Glycine max GLYMA_02G273400 (Glycosyltransferase) [A0A0R0L1W4]

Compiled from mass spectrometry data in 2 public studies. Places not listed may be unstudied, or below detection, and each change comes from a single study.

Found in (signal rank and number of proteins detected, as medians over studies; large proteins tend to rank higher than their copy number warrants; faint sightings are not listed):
- seed [no. 2300 of 3500 (1 study)]
- root [no. 3600 of 5500 (1 study)]

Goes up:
- roots including hypocotyl of 4-day-old soybean seedlings, cultivar Enrei; flooding (2 days) vs non-flooded, in wild type: 2.3× (n=3)